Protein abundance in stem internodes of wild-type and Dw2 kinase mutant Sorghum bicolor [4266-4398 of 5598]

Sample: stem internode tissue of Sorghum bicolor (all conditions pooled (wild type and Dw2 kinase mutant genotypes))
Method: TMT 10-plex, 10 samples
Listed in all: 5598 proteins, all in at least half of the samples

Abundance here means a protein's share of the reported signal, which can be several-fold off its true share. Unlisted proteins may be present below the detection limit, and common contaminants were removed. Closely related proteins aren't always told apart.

4266. Arabidopsis Caleosin-related family protein Rice caleosin related protein, putative, expressed (Sobic.010G104900.4): 21 ppm
4267. Arabidopsis splicing factor Prp18 family protein Rice pre-mRNA-splicing factor, putative, expressed (Sobic.002G346900.2): 21 ppm
4268. Arabidopsis Rice expressed protein (Sobic.009G256200.1): 21 ppm
4269. Arabidopsis TRICHOME BIREFRINGENCE-LIKE 27 Rice expressed protein (Sobic.002G187100.1): 21 ppm
4270. Arabidopsis RING/FYVE/PHD zinc finger superfamily protein Rice zinc finger domain, LSD1 subclass family protein, expressed (Sobic.006G209850.1): 21 ppm
4271. Arabidopsis TMPIT-like protein Rice expressed protein (Sobic.007G042300.1): 21 ppm
4272. Arabidopsis Transducin/WD40 repeat-like superfamily protein Rice mitotic checkpoint protein, putative, expressed (Sobic.010G032400.1): 21 ppm
4273. Arabidopsis prenylated RAB acceptor 1.B4 Rice prenylated rab acceptor, putative, expressed (Sobic.003G341600.1): 21 ppm
4274. Arabidopsis ARID/BRIGHT DNA-binding domain-containing protein Rice ARID/BRIGHT DNA-binding domain-containing protein, putative, expressed (Sobic.010G194700.1): 21 ppm
4275. Arabidopsis HXXXD-type acyl-transferase family protein Rice transferase family domain containing protein, expressed (Sobic.010G040200.2): 21 ppm
4276. Arabidopsis translocon at inner membrane of chloroplasts 21 Rice tic21, putative, expressed (Sobic.004G070800.1): 21 ppm
4277. Arabidopsis WD-40 repeat family protein / small nuclear ribonucleoprotein Prp4p-related Rice WD domain, G-beta repeat domain containing protein, expressed (Sobic.001G370300.1): 21 ppm
4278. Arabidopsis Ribosomal protein L20 Rice 50S ribosomal protein L20, putative, expressed (Sobic.003G287300.1): 21 ppm
4279. Arabidopsis GDSL-like Lipase/Acylhydrolase superfamily protein Rice GDSL-like lipase/acylhydrolase, putative, expressed (Sobic.003G218900.1): 21 ppm
4280. Arabidopsis ARM repeat superfamily protein Rice importin subunit beta, putative, expressed (Sobic.002G429300.1): 21 ppm
4281. Arabidopsis basic helix-loop-helix (bHLH) DNA-binding superfamily protein Rice BHLH transcription factor, putative, expressed (Sobic.001G056300.2): 21 ppm
4282. Arabidopsis PPPDE putative thiol peptidase family protein Rice thioredoxin family protein, putative, expressed (Sobic.004G341800.1): 21 ppm
4283. Arabidopsis soluble N-ethylmaleimide-sensitive factor adaptor protein 33 Rice SNARE domain containing protein, putative, expressed (Sobic.001G459100.1): 21 ppm
4284. Arabidopsis tRNA (guanine-N-7) methyltransferase Rice tRNA methyltransferase, putative, expressed (Sobic.004G026100.4): 21 ppm
4285. Arabidopsis Ergosterol biosynthesis ERG4/ERG24 family Rice delta14-sterol reductase, putative, expressed (Sobic.002G133000.1): 21 ppm
4286. Arabidopsis Rice CBS domain containing membrane protein, putative, expressed (Sobic.008G029300.2): 21 ppm
4287. Arabidopsis Rice expressed protein (Sobic.009G249700.2): 21 ppm
4288. Arabidopsis UDP-Glycosyltransferase superfamily protein Rice glycosyl transferase, group 1 domain containing protein, expressed (Sobic.003G120700.3): 21 ppm
4289. Arabidopsis Subtilase family protein Rice OsSub61 - Putative Subtilisin homologue, expressed (Sobic.001G320000.1): 21 ppm
4290. Arabidopsis Rice protein kinase PKN/PRK1, effector, putative, expressed (Sobic.004G075200.1): 21 ppm
4291. Arabidopsis Dihydroneopterin aldolase Rice dihydroneopterin aldolase, putative, expressed (Sobic.007G172600.1): 21 ppm
4292. Arabidopsis long chain base2 Rice serine palmitoyltransferase 2, putative, expressed (Sobic.003G412700.1): 21 ppm
4293. Arabidopsis Rice LGC1, putative, expressed (Sobic.006G053800.1): 21 ppm
4294. Arabidopsis golgin candidate 4 Rice intracellular protein transport protein USO1-related, putative, expressed (Sobic.007G119200.1): 21 ppm
4295. Arabidopsis SNARE-like superfamily protein Rice clathrin adaptor complex small chain domain containing protein, expressed (Sobic.008G073300.1): 21 ppm
4296. Arabidopsis cullin 1 Rice cullin, putative, expressed (Sobic.003G164200.1): 21 ppm
4297. Arabidopsis Emsy N Terminus (ENT)/ plant Tudor-like domains-containing protein Rice ENT domain containing protein, expressed (Sobic.007G112200.1): 21 ppm
4298. Sobic.007G105100.5: 21 ppm
4299. Arabidopsis Gibberellin-regulated family protein Rice GASR2 - Gibberellin-regulated GASA/GAST/Snakin family protein precursor, putative, expressed (Sobic.001G170301.1): 21 ppm
4300. Arabidopsis 4-(cytidine 5\-phospho)-2-C-methyl-D-erithritol kinase Rice GHMP kinases ATP-binding protein, putative, expressed (Sobic.003G327200.1): 21 ppm
4301. Arabidopsis Dihydropterin pyrophosphokinase / Dihydropteroate synthase Rice folic acid synthesis protein, putative, expressed (Sobic.003G146800.5): 21 ppm
4302. Arabidopsis RHO-related protein from plants 9 Rice ras-related protein, putative, expressed (Sobic.009G084100.2): 21 ppm
4303. Arabidopsis TPX2 (targeting protein for Xklp2) protein family Rice targeting protein for Xklp2, putative, expressed (Sobic.002G057200.1): 21 ppm
4304. Arabidopsis cell division cycle 48B Rice cell division control protein 48 homolog B, putative, expressed (Sobic.006G135900.1): 21 ppm
4305. Arabidopsis Ran BP2/NZF zinc finger-like superfamily protein Rice zinc finger family protein, putative, expressed (Sobic.001G119600.1): 21 ppm
4306. Arabidopsis Mitochondrial substrate carrier family protein Rice mitochondrial carrier protein, putative, expressed (Sobic.001G406100.1): 21 ppm
4307. Arabidopsis translocon at the inner envelope membrane of chloroplasts 55-II Rice pheophorbide a oxygenase, chloroplast precursor, putative, expressed (Sobic.004G327200.1): 21 ppm
4308. Arabidopsis mRNAadenosine methylase Rice MT-A70 domain containing protein, expressed (Sobic.004G285000.1): 21 ppm
4309. Arabidopsis proton gradient regulation 7 Rice expressed protein (Sobic.007G090400.1): 21 ppm
4310. Arabidopsis DHHC-type zinc finger family protein Rice zinc finger DHHC domain-containing protein, putative, expressed (Sobic.003G409600.1): 21 ppm
4311. Arabidopsis Pectin lyase-like superfamily protein Rice polygalacturonase, putative, expressed (Sobic.002G090400.3): 21 ppm
4312. Arabidopsis Protein kinase superfamily protein Rice protein kinase, putative, expressed (Sobic.007G186100.4): 21 ppm
4313. Arabidopsis Galactose oxidase/kelch repeat superfamily protein Rice OsFBK15 - F-box domain and kelch repeat containing protein, expressed (Sobic.006G218600.1): 21 ppm
4314. Arabidopsis NF-X-like 1 Rice NF-X1-type zinc finger protein, putative, expressed (Sobic.010G104100.1): 20 ppm
4315. Arabidopsis AT hook motif DNA-binding family protein Rice AT hook motif domain containing protein, expressed (Sobic.002G249000.4): 20 ppm
4316. Arabidopsis Calcineurin-like metallo-phosphoesterase superfamily protein Rice Ser/Thr protein phosphatase family protein, putative, expressed (Sobic.001G346700.3): 20 ppm
4317. Arabidopsis growth-regulating factor 2 Rice growth regulating factor protein, putative, expressed (Sobic.002G297800.1): 20 ppm
4318. Arabidopsis CBL-interacting protein kinase 3 Rice CAMK_KIN1/SNF1/Nim1_like.37 - CAMK includes calcium/calmodulin depedent protein kinases, expressed (Sobic.005G024200.4): 20 ppm
4319. Arabidopsis alpha/beta-Hydrolases superfamily protein Rice gibberellin receptor GID1L2, putative, expressed (Sobic.002G227900.1): 20 ppm
4320. Arabidopsis SNF2 domain-containing protein / helicase domain-containing protein Rice helicase conserved C-terminal domain containing protein, expressed (Sobic.004G276400.9): 20 ppm
4321. Arabidopsis FGGY family of carbohydrate kinase Rice FGGY family of carbohydrate kinases, putative, expressed (Sobic.006G234700.1): 20 ppm
4322. Arabidopsis floral homeotic protein (HUA1) Rice zinc finger C-x8-C-x5-C-x3-H type family protein, expressed (Sobic.003G220700.1): 20 ppm
4323. Arabidopsis peroxisomal NAD-malate dehydrogenase 1 Rice lactate/malate dehydrogenase, putative, expressed (Sobic.001G073900.1): 20 ppm
4324. Arabidopsis Small nuclear ribonucleoprotein family protein Rice LSM domain containing protein, expressed (Sobic.006G094600.1): 20 ppm
4325. Arabidopsis cAMP-regulated phosphoprotein 19-related protein Rice Lg106, putative, expressed (Sobic.003G001100.1): 20 ppm
4326. Arabidopsis movement protein binding protein 2C Rice microtubule-associated protein, putative, expressed (Sobic.010G118700.1): 20 ppm
4327. Arabidopsis Emsy N Terminus (ENT)/ plant Tudor-like domains-containing protein Rice ENT domain containing protein, expressed (Sobic.002G151600.6): 20 ppm
4328. Arabidopsis accelerated cell death 2 (ACD2) Rice red chlorophyll catabolite reductase, putative, expressed (Sobic.003G146500.1): 20 ppm
4329. Arabidopsis glutathione S-transferase THETA 1 Rice glutathione S-transferase, N-terminal domain containing protein, expressed (Sobic.001G000700.6): 20 ppm
4330. Arabidopsis Cam interacting protein 111 Rice CIP111, putative, expressed (Sobic.005G098800.1): 20 ppm
4331. Arabidopsis RNA-binding KH domain-containing protein Rice KH domain containing protein, putative, expressed (Sobic.002G081100.1): 20 ppm
4332. Arabidopsis Transmembrane proteins 14C Rice expressed protein (Sobic.006G115100.1): 20 ppm
4333. Arabidopsis Rice expressed protein (Sobic.003G011300.2): 20 ppm
4334. Arabidopsis UDP-Glycosyltransferase superfamily protein Rice glycosyl transferase, group 1 domain containing protein, expressed (Sobic.008G145100.1): 20 ppm
4335. Arabidopsis Rice expressed protein (Sobic.006G269400.1): 20 ppm
4336. Arabidopsis phytoene desaturation 1 Rice glyoxalase family protein, putative, expressed (Sobic.004G053700.1): 20 ppm
4337. Arabidopsis RNA-binding (RRM/RBD/RNP motifs) family protein Rice RNA recognition motif containing protein, putative, expressed (Sobic.001G357200.1): 20 ppm
4338. Arabidopsis cytosolic enolase Rice enolase, putative, expressed (Sobic.001G426100.1): 20 ppm
4339. Arabidopsis Ubiquitin-associated (UBA) protein Rice OsRhmbd2 - Putative Rhomboid homologue, expressed (Sobic.003G126300.2): 20 ppm
4340. Arabidopsis RNA-binding KH domain-containing protein Rice KH domain containing protein, putative, expressed (Sobic.010G145800.1): 20 ppm
4341. Arabidopsis IQ-domain 18 Rice IQ calmodulin-binding motif domain containing protein, expressed (Sobic.007G017700.1): 20 ppm
4342. Arabidopsis Isochorismatase family protein Rice isochorismatase family protein, putative, expressed (Sobic.004G125700.2): 20 ppm
4343. Arabidopsis Poly (ADP-ribose) glycohydrolase (PARG) Rice expressed protein (Sobic.001G016000.2): 20 ppm
4344. Arabidopsis aldehyde oxidase 4 Rice aldehyde oxidase, putative, expressed (Sobic.002G043500.1): 20 ppm
4345. Arabidopsis S-adenosyl-L-methionine-dependent methyltransferases superfamily protein Rice methyltransferase, putative, expressed (Sobic.003G277500.1): 20 ppm
4346. Arabidopsis Transducin/WD40 repeat-like superfamily protein Rice WD domain, G-beta repeat domain containing protein, expressed (Sobic.002G160700.1): 20 ppm
4347. Sobic.002G050400.1: 20 ppm
4348. Arabidopsis alpha/beta-Hydrolases superfamily protein Rice CXE carboxylesterase, putative, expressed (Sobic.003G392200.1): 20 ppm
4349. Arabidopsis RNA-binding KH domain-containing protein Rice KH domain containing protein, putative, expressed (Sobic.004G256600.1): 20 ppm
4350. Arabidopsis Peroxidase superfamily protein Rice peroxidase precursor, putative, expressed (Sobic.001G328100.1): 20 ppm
4351. Arabidopsis Rice expressed protein (Sobic.007G163100.3): 20 ppm
4352. Arabidopsis SHV3-like 1 Rice glycerophosphoryl diester phosphodiesterase family protein, putative, expressed (Sobic.007G213300.2): 20 ppm
4353. Arabidopsis P-loop containing nucleoside triphosphate hydrolases superfamily protein Rice ATP binding protein, putative, expressed (Sobic.001G114500.1): 20 ppm
4354. Arabidopsis pumilio 5 Rice pumilio domain-containing protein PPD1, putative, expressed (Sobic.007G202600.2): 20 ppm
4355. Arabidopsis villin-like 1 Rice villin, putative, expressed (Sobic.009G048000.1): 20 ppm
4356. Arabidopsis Primosome PriB/single-strand DNA-binding Rice single-stranded DNA-binding protein, putative, expressed (Sobic.001G161400.1): 20 ppm
4357. Arabidopsis phytoene desaturase 3 Rice amine oxidase, flavin-containing, domain containing protein, expressed (Sobic.006G232600.2): 20 ppm
4358. Arabidopsis Rice expressed protein (Sobic.010G011900.2): 20 ppm
4359. Arabidopsis Basic-leucine zipper (bZIP) transcription factor family protein Rice bZIP transcription factor family protein, putative, expressed (Sobic.001G380700.3): 20 ppm
4360. Arabidopsis Protein kinase superfamily protein Rice protein kinase domain containing protein, expressed (Sobic.001G497300.1): 20 ppm
4361. Arabidopsis DNA replication protein-related Rice SLD5 - Putative GINS complex subunit, expressed (Sobic.009G038800.2): 20 ppm
4362. Arabidopsis Transmembrane proteins 14C Rice expressed protein (Sobic.006G244900.1): 20 ppm
4363. Arabidopsis SNF7 family protein Rice SNF7 domain containing protein, putative, expressed (Sobic.003G107200.1): 20 ppm
4364. Arabidopsis NB-ARC domain-containing disease resistance protein Rice NBS-LRR disease resistance protein, putative, expressed (Sobic.005G212500.1): 20 ppm
4365. Arabidopsis Ras-related small GTP-binding family protein Rice ras-related protein, putative, expressed (Sobic.006G091400.1): 20 ppm
4366. Arabidopsis photosystem II stability/assembly factor, chloroplast (HCF136) Rice (Sobic.010G277600.1): 20 ppm
4367. Arabidopsis STRUBBELIG-receptor family 7 Rice STRUBBELIG-RECEPTOR FAMILY 6 precursor, putative, expressed (Sobic.001G480800.1): 20 ppm
4368. Arabidopsis RNA helicase family protein Rice ATP-dependent RNA helicase, putative, expressed (Sobic.004G174200.1): 20 ppm
4369. Arabidopsis actin 7 Rice actin, putative, expressed (Sobic.008G047000.2): 20 ppm
4370. Arabidopsis myosin heavy chain-related Rice myosin heavy chain-related, putative, expressed (Sobic.007G029200.1): 20 ppm
4371. Arabidopsis DNA binding (Sobic.005G124200.1): 20 ppm
4372. Arabidopsis Peptidyl-tRNA hydrolase II (PTH2) family protein Rice peptidyl-tRNA hydrolase, putative, expressed (Sobic.006G244600.1): 20 ppm
4373. Arabidopsis Cobalamin biosynthesis CobW-like protein Rice COBW domain containing protein, putative, expressed (Sobic.002G364800.2): 19 ppm
4374. Arabidopsis Rice expressed protein (Sobic.008G010300.1): 19 ppm
4375. Arabidopsis Rice bystin, putative, expressed (Sobic.006G269900.1): 19 ppm
4376. Arabidopsis Calcium-dependent lipid-binding (CaLB domain) family protein Rice C2 domain containing protein, expressed (Sobic.003G359900.1): 19 ppm
4377. Arabidopsis DNA glycosylase superfamily protein Rice methyladenine glycosylase, putative, expressed (Sobic.006G137300.1): 19 ppm
4378. Arabidopsis PNAS-3 related Rice exosome complex exonuclease RRP40, putative, expressed (Sobic.003G246000.1): 19 ppm
4379. Arabidopsis ureidoglycine aminohydrolase Rice cupin 2, conserved barrel domain protein, putative, expressed (Sobic.002G309900.2): 19 ppm
4380. Sobic.004G128200.3: 19 ppm
4381. Arabidopsis ubiquitin-specific protease 4 Rice ubiquitin carboxyl-terminal hydrolase domain containing protein, expressed (Sobic.006G101700.1): 19 ppm
4382. Arabidopsis Pollen Ole e 1 allergen and extensin family protein Rice POEI18 - Pollen Ole e I allergen and extensin family protein precursor, expressed (Sobic.002G259200.1): 19 ppm
4383. Arabidopsis eukaryotic translation initiation factor 4E Rice eukaryotic translation initiation factor, putative, expressed (Sobic.003G442400.1): 19 ppm
4384. Arabidopsis Protein of unknown function (DUF1666) Rice expressed protein (Sobic.007G201900.1): 19 ppm
4385. Arabidopsis plant U-box 29 Rice U-box domain containing protein, expressed (Sobic.009G153200.1): 19 ppm
4386. Arabidopsis Rice expressed protein (Sobic.K028600.1): 19 ppm
4387. Arabidopsis SAC3/GANP/Nin1/mts3/eIF-3 p25 family Rice SAC3/GANP family protein, putative, expressed (Sobic.009G165700.1): 19 ppm
4388. Arabidopsis Transducin/WD40 repeat-like superfamily protein Rice expressed protein (Sobic.004G339700.1): 19 ppm
4389. Arabidopsis Rice expressed protein (Sobic.004G289800.1): 19 ppm
4390. Arabidopsis Protein of unknown function DUF455 Rice uncharacterized protein HI0077, putative, expressed (Sobic.001G363000.1): 19 ppm
4391. Arabidopsis glutamate decarboxylase Rice decarboxylase, putative, expressed (Sobic.007G152800.1): 19 ppm
4392. Arabidopsis Rice expressed protein (Sobic.002G175900.1): 19 ppm
4393. Arabidopsis cytidine deaminase 1 Rice cytidine/deoxycytidylate deaminase, putative, expressed (Sobic.003G275300.1): 19 ppm
4394. Arabidopsis basic leucine-zipper 42 Rice bZIP transcription factor domain containing protein, expressed (Sobic.002G235500.1): 19 ppm
4395. Arabidopsis serine/arginine-rich 22 Rice splicing factor, arginine/serine-rich 7, putative, expressed (Sobic.004G211400.1): 19 ppm
4396. Arabidopsis NHL domain-containing protein Rice NHL repeat-containing protein, putative, expressed (Sobic.004G241100.1): 19 ppm
4397. Arabidopsis centromere/kinetochore protein, putative (ZW10) Rice centromere/kinetochore protein zw10, putative, expressed (Sobic.004G072100.2): 19 ppm
4398. Arabidopsis Rice expressed protein (Sobic.007G013500.1): 19 ppm